## Equus caballus PTPN23 (protein tyrosine phosphatase, non-receptor type 23)

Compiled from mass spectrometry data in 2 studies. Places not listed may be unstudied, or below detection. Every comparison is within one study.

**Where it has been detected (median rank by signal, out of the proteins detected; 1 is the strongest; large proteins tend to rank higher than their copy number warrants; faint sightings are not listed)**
* right atrium; #1500 of 4800 (1 study)
* left atrium; #1500 of 4500 (1 study)
* right ventricle; #1600 of 4600 (1 study)
* left ventricle; #1600 of 4500 (1 study)
* common digital extensor tendon; #2200 of 3800 (1 study)
* superficial digital flexor tendon; #2400 of 4600 (1 study)
* deep digital flexor tendon; #2300 of 3900 (1 study)